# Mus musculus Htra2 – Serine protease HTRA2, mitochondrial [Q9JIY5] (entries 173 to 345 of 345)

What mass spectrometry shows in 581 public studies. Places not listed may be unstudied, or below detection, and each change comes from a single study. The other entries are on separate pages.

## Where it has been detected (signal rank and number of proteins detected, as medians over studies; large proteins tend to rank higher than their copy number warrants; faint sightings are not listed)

nucleus pulposus	#2200 of 4300 (1 study)
preCFU-E bone marrow progenitors	#2200 of 4400 (1 study)
spinal cord neural stem cells	#2500 of 5400 (1 study)
pancreatic islets	#2800 of 7200 (4 studies, 1900 to 3500)
forebrain	#2900 of 7600 (1 study)
spermatocytes	#2800 of 7000 (1 study)
brainstem	#2000 of 3300 (1 study)
mammary tumor cells	#1800 of 2800 (2 studies, 1700 to 1900)
cecum	#2200 of 4200 (1 study)
lung neutrophils	#2200 of 4000 (2 studies, 1700 to 2600)
intestinal organoids	#2500 of 5300 (2 studies, 2000 to 3000)
testis	#2900 of 7200 (5 studies, 2000 to 4500)
cerebellum	#2700 of 6000 (7 studies, 1900 to 3600)
visceral adipose tissue	#2800 of 6300 (2 studies, 1900 to 3700)
colon epithelial cells	#2400 of 4700 (5 studies, 1800 to 4500)
iKras PDAC cells	#2500 of 5100 (1 study)
blood basophils	#2100 of 3700 (1 study)
hippocampus	#2500 of 5000 (26 studies, middle half 1900 to 2700)
NIH-3T3 cells	#2700 of 5700 (5 studies, 2100 to 3500)
spinal cord macrophages	#3200 of 8400 (1 study)
diaphragm	#2800 of 6100 (1 study)
Purkinje cells	#1800 of 2600 (1 study)
aorta	#2400 of 4400 (3 studies, 1800 to 2800)
bone marrow pro/pre-B cells	#2300 of 4200 (1 study)
lymph node fibroblastic reticular cells	#1900 of 2800 (1 study)
CD4+ T cells	#3000 of 7100 (7 studies, 2200 to 4000)
ileum	#2800 of 6100 (1 study)
cortical thymic epithelial cells	#2000 of 2900 (1 study)
olfactory bulb	#2500 of 4800 (2 studies, 1600 to 3400)
CGR8 cells	#2800 of 6000 (1 study)
cytotoxic T cells	#3000 of 6700 (4 studies, 2800 to 3500)
glomerular endothelial cells	#2300 of 4000 (1 study)
3T3-L1 adipocytes	#2000 of 3000 (1 study)
striatum	#2800 of 5700 (7 studies, 2000 to 3300)
distal colon	#2800 of 6000 (1 study)
cortex	#2400 of 4200 (1 study)
hippocampal neurons	#3300 of 8000 (1 study)
spinal cord	#2200 of 3500 (3 studies, 1900 to 2600)
activated CD4+ T cells	#2600 of 4600 (2 studies, 2500 to 2600)
circle of Willis	#2400 of 4000 (1 study)
peritoneal mast cells	#2600 of 4700 (1 study)
NSC-34 cells	#3000 of 6300 (1 study)
mixed forebrain culture	#2200 of 3300 (1 study)
NCU10K cells	#2300 of 3600 (1 study)
head	#2900 of 5800 (1 study)
small intestine	#3000 of 6000 (2 studies, 2600 to 3400)
naive CD8+ T cells	#2500 of 4300 (1 study)
blood myeloid cells	#3000 of 6000 (1 study)
spleen T cells	#2200 of 3300 (1 study)
cerebral cortex	#3100 of 6500 (10 studies, middle half 2700 to 3300)
T cells	#3200 of 6800 (2 studies, 2900 to 3500)
embryonic stem cells	#2900 of 5500 (16 studies, middle half 2500 to 3300)
intestine	#3500 of 8000 (1 study)
sublingual gland	#2400 of 3900 (1 study)
frontal cortex	#2900 of 5400 (2 studies, 2100 to 3700)
colon	#2600 of 4400 (8 studies, middle half 2200 to 2800)
paw skin	#3300 of 6900 (2 studies, 3000 to 3600)
muscle-tendon junction	#2400 of 3400 (1 study)
alveolar macrophages	#2600 of 4000 (1 study)
dentate gyrus	#2800 of 4700 (1 study)
forebrain excitatory neurons	#2800 of 4700 (1 study)
cortico-hippocampal neurons	#2600 of 4000 (1 study)
liver endothelial cells	#2700 of 4100 (1 study)
submandibular gland	#2600 of 3900 (1 study)
bone marrow inflammatory monocytes	#3400 of 6700 (1 study)
tenocytes	#3300 of 6200 (1 study)
gastric epithelial cells	#2800 of 4400 (1 study)
N9 microglia	#3400 of 6300 (1 study)
spermatogonia	#3700 of 7300 (1 study)
prefrontal cortex	#3300 of 5600 (4 studies, 2500 to 3500)
skin fibroblasts	#3300 of 5400 (1 study)
preMegE bone marrow progenitors	#2900 of 4200 (1 study)
lymph node T cells	#3800 of 7000 (1 study)
MutuDC cells	#3700 of 6400 (1 study)
liver-recruited macrophages	#3200 of 4600 (1 study)
Th2 cells	#4000 of 7200 (2 studies, 3200 to 4900)
cortical neurons	#4100 of 6900 (3 studies, 2900 to 4600)
somites	#4200 of 7500 (1 study)
E0771 cells	#3800 of 6000 (1 study)
anterior presomitic mesoderm	#4400 of 7500 (1 study)
pluripotent stem cells	#4300 of 7000 (1 study)
posterior presomitic mesoderm	#4400 of 7400 (1 study)
cortical astrocytes	#4200 of 6500 (1 study)
primary neurons	#4900 of 9200 (1 study)
hippocampal graft (Homo sapiens with Mus musculus)	#5100 of 7600 (1 study)

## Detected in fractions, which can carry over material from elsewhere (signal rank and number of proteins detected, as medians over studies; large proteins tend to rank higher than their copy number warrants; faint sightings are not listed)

heart, mitochondria	#280 of 3000 (1 study)
brown adipocytes, mitochondria	#410 of 3200 (1 study)
GT1-7 cells, mitochondria	#480 of 3400 (1 study)
kidney, nuclear extract	#700 of 7200 (1 study)
hepatic stellate cells, membranes	#530 of 3900 (1 study)
gonadal white adipocytes, culture medium	#890 of 6900 (1 study)
liver, nuclear extract	#1000 of 6500 (1 study)
heart, membranes	#790 of 3800 (2 studies, 710 to 870)
bone marrow, membranes	#1200 of 8500 (1 study)
retina photoreceptor segments, photoreceptor segments	#730 of 3000 (1 study)
GT1-7 cells, light organelle pellet	#830 of 3500 (1 study)
small intestinal epithelial cells, membranes	#1300 of 6400 (1 study)
mesothelial cells, membranes	#1300 of 6000 (1 study)
lung, nuclear extract	#1500 of 7400 (1 study)
striatum, synaptosomes	#1500 of 7800 (1 study)
small intestinal epithelial cells, cytosol	#1300 of 4900 (1 study)
liver, cytoplasm	#1600 of 6600 (1 study)
C2C12 cells, cytoplasm	#1700 of 6900 (1 study)
hippocampus, synaptosomes	#2300 of 8100 (1 study)

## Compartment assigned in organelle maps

mitochondrion	cortical neurons, E14TG2a cells, RAW264.7 cells

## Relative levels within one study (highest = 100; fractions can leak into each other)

right ventricle 100, left ventricle 80, left atrium 48, right atrium 47
kidney 100, lung 48, spleen 37, thymus 16
BV-2 cells 100, cultured microglia 46, microglia 38
heart 100, subcutaneous white adipose tissue 40, kidney 38, liver 37, down to small intestine 11
dorsal spinal cord 100, sciatic nerve 83, dorsal root ganglion 58, paw skin 30
fractions of 4T1 cells: blebbisomes 100, motile vesicles 41, 2800 g pellet 13, large extracellular vesicles 10, down to small extracellular vesicles 4

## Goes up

primary B cells from mouse lymph nodes; MYCi361 vs untreated, both activated: 1.5-fold (n=3)
splenic CD23+ B cells from mice, purified and stimulated in vitro; TLR9 ligand added vs none, in wild-type B cells stimulated with anti-IgM and anti-CD40: 1.8-fold (n=4)
splenic CD23+ B cells from mice, purified and stimulated in vitro; TLR9 ligand added vs none, in Rock1 knockout B cells stimulated with anti-IgM and anti-CD40: 1.7-fold (n=4)
biceps femoris muscle of young mice; voluntary wheel running vs sedentary, female mice at ZT4: 1.5-fold (n=3)
brain of C57BL/6J mice; 4 weeks vs 1 week of age: 1.8-fold (n=9)
crude mitochondrial fraction from brown adipose tissue of adult mice; cold (6 °C) for 24 h vs thermoneutrality (30 °C): 2.3-fold (n=3)
brown adipose tissue of mice; 12 weeks high-fat diet vs chow diet, in wild type: 1.5-fold (n=4)
conditioned serum-free medium of differentiated C2C12 myotubes; insulin (10 nM, 6 h) vs untreated: 1.9-fold (n=5)
mouse E14Tg2a embryonic stem cells; 2iL to serum/LIF for 1 day vs 2iL: 1.7-fold (n=3)
46C mouse embryonic stem cells; 2i + LIF medium vs serum + LIF medium: 1.8-fold (n=2)
epididymal visceral white adipose tissue of mice; 8 weeks high-fat diet vs 8 weeks regular chow: 2.8-fold (n=5)
epididymal visceral white adipose tissue of mice; 4 weeks high-fat diet then 4 weeks chow vs 8 weeks regular chow: 2.1-fold (n=5)
gastrocnemius muscle of adult male mice; COX10 knockout vs wild type: 2.3-fold (n=3)
ultrapure mitochondria isolated from hearts of 17-week-old mice; Ssbp1 knockout vs control: 2.5-fold (n=5)
Percoll-purified mitochondria from hearts of mice; Polrmt knockout vs control: 4.4-fold (n=9)
Percoll-purified mitochondria from hearts of mice; Tfam knockout vs control: 4.8-fold (n=2)
Percoll-purified mitochondria from hearts of mice; Mterf4 knockout vs control: 5.4-fold (n=4)
Percoll-purified mitochondria from hearts of mice; Lrpprc knockout vs control: 4.2-fold (n=3)
Percoll-purified mitochondria from hearts of mice; Twnk knockout vs control: 2.5-fold (n=3)
kidney of C57BL/6J mice; 4 weeks vs 1 week of age: 2.1-fold (n=10)
liver of mice; liver-specific Lonp1 knockout vs wild type: 2-fold (n=3)
cultured primary mouse mast cells; IgE, IL-4 and IL-33 vs untreated: 1.5-fold (n=4)
sorted male germ cells from mouse testis; zygotene vs leptotene spermatocytes: 1.8-fold (n=3)
subcutaneous white adipose tissue of male C57BL/6J mice; cold (5 °C) vs thermoneutral (30 °C), 3 weeks: 1.7-fold (n=5)
in vitro polarised CD4+ T cells from spleen and lymph nodes of mice; pathogenic Th2 (TSLP + anti-GITR) vs classical Th2 polarisation, in HDAC1 knockout cells: 1.4-fold (n=4)

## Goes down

secreted proteins in concentrated culture supernatant of mouse 9091 pancreatic cancer cells; trametinib plus nintedanib (3 days) vs untreated: 1.8-fold (n=3)
secreted proteins in concentrated culture supernatant of mouse 9091 pancreatic cancer cells; trametinib plus nintedanib (7 days) vs untreated: 1.9-fold (n=3)
primary B cells from mouse lymph nodes, activated in culture; LPS + IL-4 stimulation vs naive: 1.6-fold (n=3)
B cells purified from lymph nodes of adult C57BL/6 mice; anti-CD40 + IL-4 (40 h) vs naive: 1.7-fold (n=3)
B cells purified from lymph nodes of adult C57BL/6 mice; anti-IgM + anti-CD40 + IL-4 (40 h) vs naive: 1.6-fold (n=3)
B cells purified from lymph nodes of adult C57BL/6 mice; anti-IgM + IL-4 (40 h) vs naive: 2.1-fold (n=3)
sorted CD45-intermediate B220-intermediate IgM-negative pro- and pre-B cell precursors from bone marrow of mice; leukemia with heterozygous mutant IL7R vs control pro/pre-B cells: 2.2-fold (n=3)
C2C12 mouse myotubes; sorafenib vs DMSO: 1.7-fold (n=3)
cultured mouse cells with mutant ZNG1 vs cultured mouse cells with wild-type ZNG1; ZNG1 mutant vs wild type, both with Beng50: 1.9-fold (n=4)
in vitro activated cytotoxic T lymphocytes from mouse, maintained in IL-2; Usp30 knockout vs wild type, IL-2 maintained: 3.5-fold (n=4)
in vitro activated cytotoxic T lymphocytes from mouse, maintained in IL-2; Usp30 knockout vs wild type, both restimulated with anti-CD3 for 4.5 h: 3.3-fold (n=4)
in vitro activated cytotoxic T lymphocytes from mouse, maintained in IL-2; Usp30 knockout vs wild type, both restimulated with anti-CD3 for 4.5 h plus cycloheximide: 3.8-fold (n=4)
ZFP143-FKBP knock-in E14 mouse embryonic stem cells; dTAG-V1 (24 h) vs DMSO: 2-fold (n=4)
immortalized mouse macrophages (wild type); LPS (6 h) vs untreated: 2-fold (n=3)
immortalized mouse macrophages (wild type); LPS (24 h) vs untreated: 1.8-fold (n=3)
immortalized mouse macrophages with CRISPR MARCKS knockout; LPS (6 h) vs untreated, in MARCKS knockout cells: 1.5-fold (n=3)
intestinal epithelial cells isolated from the colon of mice; wild-type Citrobacter rodentium infection vs uninfected: 1.4-fold (n=2)
oocyte-like cells (mini-oocytes) induced in culture from mouse embryonic stem cells vs fully grown oocytes collected from ovaries of mice; 4F mini-oocytes (day 21) vs in vivo fully grown oocytes: 2.7-fold (n=3)
oocyte-like cells (mini-oocytes) induced in culture from mouse embryonic stem cells vs fully grown oocytes collected from ovaries of mice; 8F mini-oocytes (day 21) vs in vivo fully grown oocytes: 1.9-fold (n=3)
purified monocytic myeloid-derived suppressor cells differentiated ex vivo from bone marrow of C57BL/6 mice vs ex vivo differentiated bone marrow-derived myeloid cells of C57BL/6 mice cultured in B16F0-MCSF conditioned medium; monocytic MDSC vs TAM: 7-fold (n=3)
retina of dark-reared C57BL/6J mice at about postnatal day 37; rd10 retinal degeneration vs wild type, both dark-reared: 2-fold (n=4)
outer nuclear layer of retinas from 2.5-month-old mice; rod-specific Vhl knockout vs control: 1.9-fold (n=6)
right ventricle of mice; Pkp2 conditional knockout vs control: 1.3-fold (n=5)
right ventricle of adult mice; chronic hypoxia vs standard chow diet (normoxia): 1.6-fold (n=4)
sperm from the cauda epididymis of 8-week-old male mice; Tmem232 knockout vs wild type: 1.7-fold (n=3)

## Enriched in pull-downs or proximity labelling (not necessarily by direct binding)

biotin-labeled proteins enriched from mouse cerebellum after in vivo photo-proximity labeling with GRID2 nanobody Nb381-DBF and labeling reagent 2; light irradiation (100 mA) vs no light: 2.2-fold (n=2)
GST pull-downs from nuclear extracts of livers of adult male C57BL/6N mice; GST-Zfp697 pull-down vs GST alone: quantified only in GST-Zfp697 (n=3)
RIME antibody pull-downs from mouse Neuro-2a cells; anti-ARGLU1 pull-down vs IgG, both dexamethasone-treated: quantified only in ARGLU1 dexamethasone (n=2)

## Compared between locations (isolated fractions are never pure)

extracellular vesicles from mouse 4T1 breast cancer cells; MoVes vs small EVs: 11-fold higher (n=3)
extracellular vesicles from mouse 4T1 breast cancer cells; MoVes vs large EVs: 3.7-fold higher (n=3)
Mus musculus; dorsal spinal cord vs dorsal root ganglia: 1.7-fold higher (n=6)
Mus musculus nuclear extract; kidney vs liver, ZT4: 1.5-fold higher (n=3)
heart tissue of mice; left atrium vs left ventricle: 1.7-fold lower (n=3)
Mus musculus; lung vs kidney: 2.3-fold lower (n=3)
Mus musculus; outer nuclear layer vs photoreceptor segments, in control mice: 5.5-fold lower (n=6)
heart tissue of mice; right atrium vs right ventricle: 2-fold lower (n=3)
Mus musculus; thymus vs spleen: 2.5-fold lower (n=3)